## Eukaryotic translation initiation factor 3 subunit H (A0A3B6C6A6) in Triticum aestivum

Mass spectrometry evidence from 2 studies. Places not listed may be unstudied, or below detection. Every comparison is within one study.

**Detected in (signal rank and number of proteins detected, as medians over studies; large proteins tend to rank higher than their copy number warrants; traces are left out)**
  wheat flour; no. 820 of 1900 (1 study)
  leaf; no. 1400 of 4100 (1 study)

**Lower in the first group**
  leaves of hydroponically grown wheat seedlings (cultivar Leningradskaya 6) | drought (20% PEG-6000, 8 days) vs control | 1.4× (n=3)